## Wwox WW domain-containing oxidoreductase in Rattus norvegicus

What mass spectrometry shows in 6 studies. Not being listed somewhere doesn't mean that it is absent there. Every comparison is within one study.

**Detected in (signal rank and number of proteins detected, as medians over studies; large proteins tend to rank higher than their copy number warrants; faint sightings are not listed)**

kidney tubules: no. 3500 of 5900 (1 study)
spinal cord: no. 3800 of 6700 (2 studies, 3700 to 3900)
trigeminal ganglion: no. 3300 of 4800 (1 study)
cerebellar white matter: no. 3300 of 4900 (1 study)
glomerulus: no. 3900 of 6200 (1 study)

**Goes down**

membrane-enriched fraction of rat L6 myoblast cell line differentiated into myotubes; 3 days of differentiation vs undifferentiated myoblasts: 1.5x (n=3)